Title: Trypanosoma cruzi C4B63_18g208 (Meiosis-specific nuclear structural protein 1)

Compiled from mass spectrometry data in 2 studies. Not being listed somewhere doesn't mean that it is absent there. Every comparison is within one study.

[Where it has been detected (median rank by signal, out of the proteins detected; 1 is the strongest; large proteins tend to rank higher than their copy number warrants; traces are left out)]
• cultured cells  no. 1400 of 3200 (1 study)
• cultured cells (Trypanosoma cruzi with Rattus norvegicus)  no. 1500 of 3100 (1 study)
• trypomastigotes  no. 1300 of 2300 (1 study)

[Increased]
• metacyclic trypomastigotes vs epimastigotes — Trypanosoma cruzi Sylvio X10 metacyclic trypomastigotes purified from culture vs Trypanosoma cruzi Sylvio X10 epimastigotes from axenic culture — 3.3-fold (n=4)
• cell-derived trypomastigotes vs epimastigotes — Trypanosoma cruzi Sylvio X10 cell culture-derived trypomastigotes from infected H9-C2 cardiomyocyte cultures vs Trypanosoma cruzi Sylvio X10 epimastigotes from axenic culture — 2-fold (n=4)